rho GTPase-activating protein 17 isoform X1 (Arhgap17) in Cavia porcellus

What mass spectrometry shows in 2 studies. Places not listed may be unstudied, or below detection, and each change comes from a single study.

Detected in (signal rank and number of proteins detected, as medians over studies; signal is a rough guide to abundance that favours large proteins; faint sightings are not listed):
- choroid	#1800 of 6700 (1 study)
- sclera	#2000 of 6100 (1 study)

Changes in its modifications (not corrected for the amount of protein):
- S162 phosphorylation (XP_012997224.1): aortic constriction plus isoproterenol heart failure vs sham control, in left ventricle free wall of guinea pig hearts: 4.4x higher (n=4)
- S162 phosphorylation (XP_012997224.1): SB p38 inhibitor treatment vs no inhibitor, both in aortic constriction plus isoproterenol heart failure, in left ventricle free wall of guinea pig hearts: 3.9x lower (n=4)
- T164 phosphorylation (XP_012997224.1): aortic constriction plus isoproterenol heart failure vs sham control, in left ventricle free wall of guinea pig hearts: 3.7x higher (n=4)
- T164 phosphorylation (XP_012997224.1): SB p38 inhibitor treatment vs no inhibitor, both in aortic constriction plus isoproterenol heart failure, in left ventricle free wall of guinea pig hearts: 3.9x lower (n=4)